== Sus scrofa RYR2 – Ryanodine receptor 2 ==

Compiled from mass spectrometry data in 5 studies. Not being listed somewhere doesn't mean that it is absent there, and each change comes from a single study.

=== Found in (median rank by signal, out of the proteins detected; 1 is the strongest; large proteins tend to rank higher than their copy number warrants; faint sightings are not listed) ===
* left atrium | rank 120 of 5200 (1 study)
* right ventricle | rank 150 of 5000 (1 study)
* left ventricle | rank 150 of 5000 (1 study)
* right atrium | rank 170 of 5200 (1 study)
* cerebral cortex | rank 420 of 4600 (1 study)
* heart | rank 320 of 2400 (1 study)
* caudate nucleus | rank 650 of 5100 (1 study)
* heart left ventricle | rank 460 of 2400 (2 studies, 220 to 690)